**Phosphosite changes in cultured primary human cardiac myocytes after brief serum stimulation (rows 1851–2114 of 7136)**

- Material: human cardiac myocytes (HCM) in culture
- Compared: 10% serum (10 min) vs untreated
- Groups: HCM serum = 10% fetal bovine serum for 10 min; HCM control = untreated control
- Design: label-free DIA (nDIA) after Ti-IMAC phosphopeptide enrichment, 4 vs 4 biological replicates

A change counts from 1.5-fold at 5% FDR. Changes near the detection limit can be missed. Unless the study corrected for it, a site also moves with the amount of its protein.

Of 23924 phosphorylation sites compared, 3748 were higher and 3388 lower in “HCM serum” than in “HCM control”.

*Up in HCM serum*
Rap guanine nucleotide exchange factor 2 (RAPGEF2 S1248) [Q9Y4G8]: 6.7×, 4/4 agree; Tyrosine-protein phosphatase non-receptor type 13 (PTPN13 T1188) [Q12923]: 6.7×, 4/4 agree; OCIA domain-containing protein 1 (OCIAD1 Y210) [Q9NX40]: 6.7×, 4/4 agree; Ras-associated and pleckstrin homology domains-containing protein 1 (RAPH1 T805) [Q70E73]: 6.7×, 4/4 agree; RNA-binding protein FXR2 (FXR2 S453) [P51116]: 6.7×, 4/4 agree; 182 kDa tankyrase-1-binding protein (TNKS1BP1 S1029) [Q9C0C2]: 6.7×, 4/4 agree; A-kinase anchor protein 13 (AKAP13 S2703) [Q12802]: 6.7×, 4/4 agree; Probable helicase senataxin (SETX S1663) [Q7Z333]: 6.7×, 4/4 agree; E3 ubiquitin-protein ligase XIAP (XIAP T11) [P98170]: 6.7×, 4/4 agree; Bridge-like lipid transfer protein family member 3A (BLTP3A S1087) [Q6BDS2]: 6.7×, 4/4 agree; General transcription factor II-I (GTF2I S103) [P78347]: 6.7×, 4/4 agree; RelA-associated inhibitor (PPP1R13L T173) [Q8WUF5]: 6.7×, 4/4 agree; Cytochrome P450 1B1 (CYP1B1 S112) [Q16678]: 6.7×, 4/4 agree.
Protein SPT2 homolog (SPTY2D1 S507) [Q68D10]: 6.7×, 4/4 agree; Rho GTPase-activating protein 6 (ARHGAP6 S366) [O43182]: 6.6×, 4/4 agree; Myocardin-related transcription factor B (MRTFB S921) [Q9ULH7]: 6.6×, 4/4 agree; Nuclear pore complex protein Nup214 (NUP214 T1203) [P35658]: 6.6×, 4/4 agree; Protein mono-ADP-ribosyltransferase PARP4 (PARP4 S1186) [Q9UKK3]: 6.6×, 4/4 agree; Coiled-coil domain-containing protein 71 (CCDC71 S97) [Q8IV32]: 6.6×, 4/4 agree; Cilia- and flagella-associated protein 410 (CFAP410 S201) [O43822]: 6.6×, 4/4 agree; Septin-5 (SEPTIN5 T336) [Q99719]: 6.6×, 4/4 agree; Liprin-alpha-1 (PPFIA1 T230) [Q13136]: 6.6×, 4/4 agree; Endoplasmic reticulum junction formation protein lunapark (LNPK S182) [Q9C0E8]: 6.6×, 4/4 agree; RalBP1-associated Eps domain-containing protein 1 (REPS1 S740) [Q96D71]: 6.6×, 4/4 agree; 1-phosphatidylinositol 3-phosphate 5-kinase (PIKFYVE S23) [Q9Y2I7]: 6.6×, 4/4 agree; Band 4.1-like protein 2 (EPB41L2 S627) [O43491]: 6.5×, 4/4 agree.
[F-actin]-monooxygenase MICAL3 (MICAL3 T797) [Q7RTP6]: 6.5×, 4/4 agree; Ras-related protein Rab-11A (RAB11A S192) [P62491]: 6.5×, 4/4 agree; Protocadherin gamma-A2 (PCDHGA2 Y891) [Q9Y5H1]: 6.5×, 4/4 agree; Ubiquitin carboxyl-terminal hydrolase 9X (USP9X S593) [Q93008]: 6.5×, 4/4 agree; Protein spinster homolog 1 (SPNS1 T24) [Q9H2V7]: 6.5×, 4/4 agree; RILP-like protein 1 (RILPL1 S361) [Q5EBL4]: 6.4×, 4/4 agree; Endomucin (EMCN S247) [Q9ULC0]: 6.4×, 4/4 agree; E3 ubiquitin-protein ligase RNF169 (RNF169 S644) [Q8NCN4]: 6.4×, 4/4 agree; Serine/threonine-protein kinase A-Raf (ARAF S162) [P10398]: 6.4×, 4/4 agree; Bromo adjacent homology domain-containing 1 protein (BAHD1 S121) [Q8TBE0]: 6.4×, 4/4 agree; Krueppel-like factor 9 (KLF9 S122) [Q13886]: 6.4×, 4/4 agree; AT-rich interactive domain-containing protein 2 (ARID2 S635) [Q68CP9]: 6.3×, 4/4 agree; Zinc finger protein 516 (ZNF516 S482) [Q92618]: 6.3×, 4/4 agree.
Integrin beta-1-binding protein 1 (ITGB1BP1 S29) [O14713]: 6.3×, 4/4 agree; Protein phosphatase 1 regulatory subunit 3G (PPP1R3G S9) [B7ZBB8]: 6.3×, 4/4 agree; Phostensin (PPP1R18 S490) [Q6NYC8]: 6.3×, 4/4 agree; DNA polymerase zeta catalytic subunit (REV3L S1497) [O60673]: 6.3×, 4/4 agree; Myocyte-specific enhancer factor 2A (MEF2A S479) [Q02078]: 6.3×, 4/4 agree; Prelamin-A/C (LMNA T218) [P02545]: 6.3×, 4/4 agree; Zinc finger CCCH domain-containing protein 13 (ZC3H13 S25) [Q5T200]: 6.3×, 4/4 agree; Target of Myb1 membrane trafficking protein (TOM1 S160) [O60784]: 6.3×, 4/4 agree; Membrane-associated guanylate kinase, WW and PDZ domain-containing protein 3 (MAGI3 S991) [Q5TCQ9]: 6.3×, 4/4 agree; DNA repair protein REV1 (REV1 S297) [Q9UBZ9]: 6.3×, 4/4 agree; Protein ZNRD2 (ZNRD2 S103) [O60232]: 6.3×, 4/4 agree; Tuberin (TSC2 S664) [P49815]: 6.3×, 4/4 agree; Protein diaphanous homolog 3 (DIAPH3 Y21) [Q9NSV4]: 6.3×, 4/4 agree.
Dual specificity mitogen-activated protein kinase kinase 7 (MAP2K7 S61) [O14733]: 6.3×, 4/4 agree; Large proline-rich protein BAG6 (BAG6 T1053) [P46379]: 6.3×, 4/4 agree; Outer kinetochore KNL1 complex subunit KNL1 (KNL1 S1076) [Q8NG31]: 6.2×, 4/4 agree; Cordon-bleu protein-like 1 (COBLL1 S917) [Q53SF7]: 6.2×, 4/4 agree; CWF19-like protein 2 (CWF19L2 S479) [Q2TBE0]: 6.2×, 4/4 agree; Ras-related protein Rab-35 (RAB35 Y37) [Q15286]: 6.2×, 4/4 agree; Serine/threonine-protein kinase D3 (PRKD3 S539) [O94806]: 6.2×, 4/4 agree; TAF6-like RNA polymerase II p300/CBP-associated factor-associated factor 65 kDa subunit 6L (TAF6L S491) [Q9Y6J9]: 6.2×, 4/4 agree; Periphilin-1 (PPHLN1 S110) [Q8NEY8]: 6.2×, 4/4 agree; Nuclear pore complex protein Nup153 (NUP153 S614) [P49790]: 6.2×, 4/4 agree; Splicing factor 3A subunit 1 (SF3A1 T383) [Q15459]: 6.2×, 4/4 agree; Rapamycin-insensitive companion of mTOR (RICTOR S1284) [Q6R327]: 6.2×, 4/4 agree; Rho GTPase-activating protein SYDE1 (SYDE1 S60) [Q6ZW31]: 6.2×, 4/4 agree.
Oxysterol-binding protein-related protein 7 (OSBPL7 T42) [Q9BZF2]: 6.2×, 4/4 agree; Ral guanine nucleotide dissociation stimulator-like 3 (RGL3 S508) [Q3MIN7]: 6.1×, 4/4 agree; Proline-, glutamic acid- and leucine-rich protein 1 (PELP1 T647) [Q8IZL8]: 6.1×, 4/4 agree; Syntaxin-10 (STX10 S134) [O60499]: 6.1×, 4/4 agree; Protein phosphatase Slingshot homolog 1 (SSH1 S1042) [Q8WYL5]: 6.1×, 4/4 agree; DNA-binding protein RFX7 (RFX7 T564) [Q2KHR2]: 6.1×, 4/4 agree; Rab3 GTPase-activating protein catalytic subunit (RAB3GAP1 S537) [Q15042]: 6.1×, 4/4 agree; Talin-1 (TLN1 S467) [Q9Y490]: 6.1×, 4/4 agree; PH and SEC7 domain-containing protein 3 (PSD3 S575) [Q9NYI0]: 6.1×, 4/4 agree; TNFAIP3-interacting protein 1 (TNIP1 T619) [Q15025]: 6.1×, 4/4 agree; Selenocysteine insertion sequence-binding protein 2-like (SECISBP2L S231) [Q93073]: 6.1×, 4/4 agree; Uncharacterized protein KIAA1671 (KIAA1671 S981) [Q9BY89]: 6.1×, 4/4 agree; Zinc finger CCCH domain-containing protein 14 (ZC3H14 S327) [Q6PJT7]: 6.1×, 4/4 agree.
INO80 complex subunit B (INO80B S130) [Q9C086]: 6.1×, 4/4 agree; Protein Aster-A (GRAMD1A S586) [Q96CP6]: 6×, 4/4 agree; Perilipin-3 (PLIN3 S130) [O60664]: 6×, 4/4 agree; A-kinase anchor protein 12 (AKAP12 S286) [Q02952]: 6×, 4/4 agree; Girdin (CCDC88A S1603) [Q3V6T2]: 6×, 4/4 agree; Lipopolysaccharide-responsive and beige-like anchor protein (LRBA S1477) [P50851]: 6×, 4/4 agree; Forkhead box protein K1 (FOXK1 S428) [P85037]: 6×, 4/4 agree; SH3 domain-containing protein 19 (SH3D19 S297) [Q5HYK7]: 6×, 4/4 agree; OTU domain-containing protein 4 (OTUD4 S349) [Q01804]: 6×, 4/4 agree; Neuron navigator 1 (NAV1 S541) [Q8NEY1]: 6×, 4/4 agree; STE20-like serine/threonine-protein kinase (SLK S340) [Q9H2G2]: 6×, 4/4 agree; DCN1-like protein 1 (DCUN1D1 S22) [Q96GG9]: 6×, 4/4 agree; Elongation factor 1-alpha 1 (EEF1A1 S224) [P68104]: 6×, 4/4 agree.
Importin subunit alpha-1 (KPNA2 S55) [P52292]: 6×, 4/4 agree; Ribosomal protein S6 kinase delta-1 (RPS6KC1 S202) [Q96S38]: 6×, 4/4 agree; Serine/threonine-protein kinase greatwall (MASTL S512) [Q96GX5]: 5.9×, 4/4 agree; Protein Wiz (WIZ S1127) [O95785]: 5.9×, 4/4 agree; Small glutamine-rich tetratricopeptide repeat-containing protein beta (SGTB S297) [Q96EQ0]: 5.9×, 4/4 agree; Homeobox protein MOX-2 (MEOX2 S11) [P50222]: 5.9×, 4/4 agree; Protein spinster homolog 1 (SPNS1 S505) [Q9H2V7]: 5.9×, 4/4 agree; Signal transducer and activator of transcription 3 (STAT3 S701) [P40763]: 5.9×, 4/4 agree; WASH complex subunit 2A (WASHC2A S423) [Q641Q2]: 5.9×, 4/4 agree; Cadherin-2 (CDH2 S824) [P19022]: 5.9×, 4/4 agree; Protein Shroom1 (SHROOM1 T103) [Q2M3G4]: 5.9×, 4/4 agree; IQ motif and SEC7 domain-containing protein 1 (IQSEC1 S107) [Q6DN90]: 5.9×, 4/4 agree; Pericentriolar material 1 protein (PCM1 S1335) [Q15154]: 5.9×, 4/4 agree.
Protein TASOR 2 (TASOR2 S675) [Q5VWN6]: 5.9×, 4/4 agree; Transmembrane protein 94 (TMEM94 S509) [Q12767]: 5.9×, 4/4 agree; Neuroblast differentiation-associated protein AHNAK (AHNAK S332) [Q09666]: 5.8×, 4/4 agree; PHD finger protein 20-like protein 1 (PHF20L1 Y586) [A8MW92]: 5.8×, 4/4 agree; Oxidation resistance protein 1 (OXR1 S307) [Q8N573]: 5.8×, 4/4 agree; Sphingomyelin phosphodiesterase 4 (SMPD4 S281) [Q9NXE4]: 5.8×, 4/4 agree; Girdin (CCDC88A S1837) [Q3V6T2]: 5.8×, 4/4 agree; Pleckstrin homology-like domain family B member 1 (PHLDB1 S51) [Q86UU1]: 5.8×, 4/4 agree; Coiled-coil domain-containing protein 6 (CCDC6 S46) [Q16204]: 5.8×, 4/4 agree; Leucine-rich repeat flightless-interacting protein 2 (LRRFIP2 T317) [Q9Y608]: 5.8×, 4/4 agree; Suppressor of cytokine signaling 5 (SOCS5 S46) [O75159]: 5.8×, 4/4 agree; Ribosomal protein S6 kinase alpha-2 (RPS6KA2 S679) [Q15349]: 5.8×, 4/4 agree; Centromere-associated protein E (CENPE S2651) [Q02224]: 5.8×, 4/4 agree.
Bromodomain-containing protein 4 (BRD4 S1262) [O60885]: 5.8×, 4/4 agree; Probable ubiquitin carboxyl-terminal hydrolase MINDY-4 (MINDY4 S219) [Q4G0A6]: 5.8×, 4/4 agree; Homeobox protein cut-like 1 (CUX1 S914) [P39880]: 5.7×, 4/4 agree; GRB2-associated-binding protein 1 (GAB1 S244) [Q13480]: 5.7×, 4/4 agree; EH domain-binding protein 1 (EHBP1 S408) [Q8NDI1]: 5.7×, 4/4 agree; A-kinase anchor protein 12 (AKAP12 S472) [Q02952]: 5.7×, 4/4 agree; Teashirt homolog 3 (TSHZ3 T765) [Q63HK5]: 5.7×, 4/4 agree; Nuclear receptor corepressor 1 (NCOR1 S70) [O75376]: 5.7×, 4/4 agree; E3 ubiquitin-protein ligase UBR5 (UBR5 Y1746) [O95071]: 5.7×, 4/4 agree; Cdc42 effector protein 3 (CDC42EP3 S27) [Q9UKI2]: 5.7×, 4/4 agree; Nuclear mitotic apparatus protein 1 (NUMA1 T1811) [Q14980]: 5.7×, 4/4 agree; Septin-9 (SEPTIN9 T255) [Q9UHD8]: 5.7×, 4/4 agree; Heat shock cognate 71 kDa protein (HSPA8 T66) [P11142]: 5.7×, 4/4 agree.
BTB/POZ domain-containing protein KCTD12 (KCTD12 T196) [Q96CX2]: 5.7×, 4/4 agree; MKI67 FHA domain-interacting nucleolar phosphoprotein (NIFK T238) [Q9BYG3]: 5.7×, 4/4 agree.

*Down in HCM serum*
Phostensin (PPP1R18 S105) [Q6NYC8]: 5.7×, 4/4 agree; Microtubule-associated protein 1S (MAP1S S729) [Q66K74]: 5.7×, 4/4 agree; Ribosomal RNA-processing protein 7 homolog A (RRP7A S99) [Q9Y3A4]: 5.7×, 4/4 agree; SAM and SH3 domain-containing protein 1 (SASH1 S821) [O94885]: 5.7×, 4/4 agree; Protein ITPRID2 (ITPRID2 S1053) [P28290]: 5.7×, 4/4 agree; La-related protein 6 (LARP6 S447) [Q9BRS8]: 5.6×, 4/4 agree; NEDD8-activating enzyme E1 catalytic subunit (UBA3 S377) [Q8TBC4]: 5.6×, 4/4 agree; Protein AHNAK2 (AHNAK2 S3460) [Q8IVF2]: 5.6×, 4/4 agree; Calmodulin-regulated spectrin-associated protein 2 (CAMSAP2 S970) [Q08AD1]: 5.6×, 4/4 agree; Fibroblast growth factor receptor substrate 2 (FRS2 Y349) [Q8WU20]: 5.6×, 4/4 agree; Rho guanine nucleotide exchange factor 18 (ARHGEF18 S1299) [Q6ZSZ5]: 5.6×, 4/4 agree; Amphiphysin (AMPH T260) [P49418]: 5.6×, 4/4 agree; Cysteine and histidine-rich domain-containing protein 1 (CHORDC1 S200) [Q9UHD1]: 5.6×, 4/4 agree.
ATP-sensitive inward rectifier potassium channel 8 (KCNJ8 S6) [Q15842]: 5.6×, 4/4 agree; PC4 and SFRS1-interacting protein (PSIP1 S177) [O75475]: 5.5×, 4/4 agree; Dedicator of cytokinesis protein 7 (DOCK7 S30) [Q96N67]: 5.5×, 4/4 agree; Protein odd-skipped-related 1 (OSR1 S157) [Q8TAX0]: 5.5×, 4/4 agree; F-BAR domain only protein 2 (FCHO2 S380) [Q0JRZ9]: 5.5×, 4/4 agree; Liprin-alpha-2 (PPFIA2 S774) [O75334]: 5.5×, 4/4 agree; PABIR family member 2 (PABIR2 S245) [Q7Z309]: 5.5×, 4/4 agree; Fibrillin-1 (FBN1 S2702) [P35555]: 5.5×, 4/4 agree; Coxsackievirus and adenovirus receptor (CXADR S359) [P78310]: 5.5×, 4/4 agree; Heat shock protein beta-7 (HSPB7 S46) [Q9UBY9]: 5.5×, 4/4 agree; Endonuclease V (ENDOV S261) [Q8N8Q3]: 5.5×, 4/4 agree; MAP/microtubule affinity-regulating kinase 3 (MARK3 T549) [P27448]: 5.5×, 4/4 agree; Integrator complex subunit 1 (INTS1 S1395) [Q8N201]: 5.5×, 4/4 agree.
Leiomodin-1 (LMOD1 S524) [P29536]: 5.5×, 4/4 agree; 55 kDa erythrocyte membrane protein (MPP1 S243) [Q00013]: 5.5×, 4/4 agree; LysM and putative peptidoglycan-binding domain-containing protein 2 (LYSMD2 S5) [Q8IV50]: 5.5×, 4/4 agree; DENN domain-containing protein 2B (DENND2B S32) [P78524]: 5.4×, 4/4 agree; DENN domain-containing protein 2B (DENND2B S30) [P78524]: 5.4×, 4/4 agree; BAR/IMD domain-containing adapter protein 2-like 2 (BAIAP2L2 S461) [Q6UXY1]: 5.4×, 4/4 agree; Centrosomal protein of 192 kDa (CEP192 S612) [Q8TEP8]: 5.4×, 4/4 agree; B-cell CLL/lymphoma 9 protein (BCL9 T257) [O00512]: 5.4×, 4/4 agree; Segment polarity protein dishevelled homolog DVL-1 (DVL1 T674) [O14640]: 5.4×, 4/4 agree; Rhophilin-2 (RHPN2 S654) [Q8IUC4]: 5.4×, 4/4 agree; Protocadherin-16 (DCHS1 S3259) [Q96JQ0]: 5.4×, 4/4 agree; Ras-related protein Rab-12 (RAB12 S220) [Q6IQ22]: 5.4×, 4/4 agree; Syntenin-1 (SDCBP S36) [O00560]: 5.4×, 4/4 agree.
Son of sevenless homolog 1 (SOS1 S1082) [Q07889]: 5.4×, 4/4 agree; Cell division control protein 42 homolog (CDC42 T108) [P60953]: 5.4×, 4/4 agree; Actin-binding LIM protein 1 (ABLIM1 S216) [O14639]: 5.4×, 4/4 agree; Fibrillin-1 (FBN1 S115) [P35555]: 5.4×, 4/4 agree; NHS-like protein 3 (NHSL3 S862) [Q9P206]: 5.4×, 4/4 agree; Polyisoprenoid diphosphate/phosphate phosphohydrolase PLPP6 (PLPP6 S70) [Q8IY26]: 5.4×, 4/4 agree; NHS-like protein 3 (NHSL3 S327) [Q9P206]: 5.4×, 4/4 agree; Ras GTPase-activating protein nGAP (RASAL2 S641) [Q9UJF2]: 5.4×, 4/4 agree; Protein LSM14 homolog A (LSM14A S374) [Q8ND56]: 5.4×, 4/4 agree; Serine/threonine-protein kinase ULK1 (ULK1 S405) [O75385]: 5.4×, 4/4 agree; Proline and serine-rich protein 2 (PROSER2 S43) [Q86WR7]: 5.4×, 4/4 agree; Neuron navigator 1 (NAV1 T1170) [Q8NEY1]: 5.4×, 4/4 agree; Forkhead box protein O1 (FOXO1 T478) [Q12778]: 5.4×, 4/4 agree.
Inactive tyrosine-protein kinase PRAG1 (PRAG1 T1227) [Q86YV5]: 5.3×, 4/4 agree; Nascent polypeptide-associated complex subunit alpha, muscle-specific form (NACA S271) [E9PAV3]: 5.3×, 4/4 agree; Echinoderm microtubule-associated protein-like 4 (EML4 S16) [Q9HC35]: 5.3×, 4/4 agree; Serine/arginine repetitive matrix protein 2 (SRRM2 T2316) [Q9UQ35]: 5.3×, 4/4 agree; Eukaryotic elongation factor 2 kinase (EEF2K S500) [O00418]: 5.3×, 4/4 agree; Testis-specific Y-encoded-like protein 1 (TSPYL1 S436) [Q9H0U9]: 5.3×, 4/4 agree; Catenin alpha-1 (CTNNA1 S118) [P35221]: 5.3×, 4/4 agree; Protein phosphatase 1 regulatory subunit 3G (PPP1R3G S141) [B7ZBB8]: 5.3×, 4/4 agree; Platelet endothelial aggregation receptor 1 (PEAR1 S953) [Q5VY43]: 5.3×, 4/4 agree; RAS guanyl-releasing protein 1 (RASGRP1 S715) [O95267]: 5.2×, 4/4 agree; Cilia- and flagella-associated protein 97 (CFAP97 S115) [Q9P2B7]: 5.2×, 4/4 agree; E3 ubiquitin-protein ligase UBR4 (UBR4 T4810) [Q5T4S7]: 5.2×, 4/4 agree; Nck-associated protein 5-like (NCKAP5L S493) [Q9HCH0]: 5.2×, 4/4 agree.
Vacuolar protein sorting-associated protein 53 homolog (VPS53 T813) [Q5VIR6]: 5.2×, 4/4 agree; Mitogen-activated protein kinase kinase kinase 3 (MAP3K3 S340) [Q99759]: 5.2×, 4/4 agree; Inactive tyrosine-protein kinase PRAG1 (PRAG1 S263) [Q86YV5]: 5.2×, 4/4 agree; Paralemmin-1 (PALM S162) [O75781]: 5.2×, 4/4 agree; Probable E3 ubiquitin-protein ligase IRF2BPL (IRF2BPL S519) [Q9H1B7]: 5.1×, 4/4 agree; Protein Shroom3 (SHROOM3 S1137) [Q8TF72]: 5.1×, 4/4 agree; Teashirt homolog 1 (TSHZ1 S364) [Q6ZSZ6]: 5.1×, 4/4 agree; Immunoglobulin superfamily DCC subclass member 4 (IGDCC4 S1238) [Q8TDY8]: 5.1×, 4/4 agree; Cip1-interacting zinc finger protein (CIZ1 T295) [Q9ULV3]: 5.1×, 4/4 agree; Histone-lysine N-methyltransferase SETD1A (SETD1A S1103) [O15047]: 5.1×, 4/4 agree; Palladin (PALLD S688) [Q8WX93]: 5.1×, 4/4 agree; SMC5-SMC6 complex localization factor protein 2 (SLF2 S568) [Q8IX21]: 5.1×, 4/4 agree; Mitogen-activated protein kinase kinase kinase 7 (MAP3K7 S454) [O43318]: 5.1×, 4/4 agree.
[F-actin]-monooxygenase MICAL3 (MICAL3 S1371) [Q7RTP6]: 5.1×, 4/4 agree; Protein TFG (TFG T393) [Q92734]: 5.1×, 4/4 agree; Gap junction alpha-1 protein (GJA1 S344) [P17302]: 5.1×, 4/4 agree; E3 ubiquitin-protein ligase HUWE1 (HUWE1 S3682) [Q7Z6Z7]: 5.1×, 4/4 agree; Rootletin (CROCC S2009) [Q5TZA2]: 5.1×, 4/4 agree; Double-stranded RNA-binding protein Staufen homolog 2 (STAU2 S486) [Q9NUL3]: 5.1×, 4/4 agree; Tuberin (TSC2 T23) [P49815]: 5.1×, 4/4 agree; Protein Niban 2 (NIBAN2 S624) [Q96TA1]: 5×, 4/4 agree; Myeloid leukemia factor 1 (MLF1 S240) [P58340]: 5×, 4/4 agree; Large ribosomal subunit protein uL5 (RPL11 T73) [P62913]: 5×, 4/4 agree; TBC1 domain family member 4 (TBC1D4 S591) [O60343]: 5×, 4/4 agree; Serine/threonine-protein kinase N2 (PKN2 S110) [Q16513]: 5×, 4/4 agree; Zyxin (ZYX S44) [Q15942]: 5×, 4/4 agree.
TRAF2 and NCK-interacting protein kinase (TNIK T581) [Q9UKE5]: 5×, 4/4 agree; Nuclear receptor corepressor 1 (NCOR1 S2274) [O75376]: 5×, 4/4 agree; Eukaryotic translation initiation factor 4E-binding protein 3 (EIF4EBP3 T56) [O60516]: 5×, 4/4 agree; Transcription factor HIVEP2 (HIVEP2 S296) [P31629]: 5×, 4/4 agree; VPS9 domain-containing protein 1 (VPS9D1 T317) [Q9Y2B5]: 5×, 4/4 agree; Carbonic anhydrase 12 (CA12 T346) [O43570]: 5×, 4/4 agree; Intermembrane lipid transfer protein VPS13B (VPS13B S414) [Q7Z7G8]: 5×, 4/4 agree; Arf-GAP with SH3 domain, ANK repeat and PH domain-containing protein 2 (ASAP2 T845) [O43150]: 5×, 4/4 agree; Palmitoyltransferase ZDHHC5 (ZDHHC5 S398) [Q9C0B5]: 5×, 4/4 agree; Angiomotin-like protein 1 (AMOTL1 S828) [Q8IY63]: 5×, 4/4 agree; Glutathione S-transferase P (GSTP1 S43) [P09211]: 5×, 4/4 agree; Microtubule-associated serine/threonine-protein kinase 2 (MAST2 S1671) [Q6P0Q8]: 4.9×, 4/4 agree; PH and SEC7 domain-containing protein 3 (PSD3 S911) [Q9NYI0]: 4.9×, 4/4 agree.
Prospero homeobox protein 1 (PROX1 S199) [Q92786]: 4.9×, 4/4 agree; 3-phosphoinositide-dependent protein kinase 1 (PDPK1 S25) [O15530]: 4.9×, 4/4 agree; Telomerase-binding protein EST1A (SMG6 T353) [Q86US8]: 4.9×, 4/4 agree; Serine/threonine-protein kinase B-raf (BRAF S750) [P15056]: 4.9×, 4/4 agree; Dihydropyrimidinase-related protein 2 (DPYSL2 T458) [Q16555]: 4.9×, 4/4 agree; Ras-related protein Rab-40C (RAB40C S252) [Q96S21]: 4.9×, 4/4 agree; PH and SEC7 domain-containing protein 3 (PSD3 S562) [Q9NYI0]: 4.9×, 4/4 agree; Pecanex-like protein 1 (PCNX1 S904) [Q96RV3]: 4.9×, 4/4 agree; General transcription factor IIF subunit 1 (GTF2F1 S433) [P35269]: 4.9×, 4/4 agree; Protein SGT1 homolog (SUGT1 S321) [Q9Y2Z0]: 4.9×, 4/4 agree; Rho guanine nucleotide exchange factor 26 (ARHGEF26 S80) [Q96DR7]: 4.9×, 4/4 agree; Histone acetyltransferase KAT7 (KAT7 S57) [O95251]: 4.9×, 4/4 agree; Clathrin heavy chain 1 (CLTC S469) [Q00610]: 4.9×, 4/4 agree.
Serine/threonine-protein kinase MRCK beta (CDC42BPB S474) [Q9Y5S2]: 4.9×, 4/4 agree; Transcription factor SOX-8 (SOX8 T226) [P57073]: 4.9×, 4/4 agree; Sorting nexin-9 (SNX9 T279) [Q9Y5X1]: 4.9×, 4/4 agree; Unconventional prefoldin RPB5 interactor 1 (URI1 S418) [O94763]: 4.9×, 4/4 agree; Choline-phosphate cytidylyltransferase A (PCYT1A S319) [P49585]: 4.9×, 4/4 agree; MICAL-like protein 1 (MICALL1 S640) [Q8N3F8]: 4.9×, 4/4 agree; Leucine-rich repeat neuronal protein 2 (LRRN2 T417) [O75325]: 4.9×, 4/4 agree; RNA-binding protein MEX3B (MEX3B S63) [Q6ZN04]: 4.9×, 4/4 agree; Anillin (ANLN S449) [Q9NQW6]: 4.9×, 4/4 agree; Protein phosphatase Slingshot homolog 3 (SSH3 S16) [Q8TE77]: 4.9×, 4/4 agree; Leucine rich adaptor protein 1 (LURAP1 S118) [Q96LR2]: 4.8×, 4/4 agree; Myosin regulatory light chain 10 (MYL10 S45) [Q9BUA6]: 4.8×, 4/4 agree; HLA class I histocompatibility antigen, C alpha chain (HLA-C S357) [P10321]: 4.8×, 4/4 agree.
Protein PRRC2C (PRRC2C S289) [Q9Y520]: 4.8×, 4/4 agree; Protein FAM193A (FAM193A S393) [P78312]: 4.8×, 4/4 agree.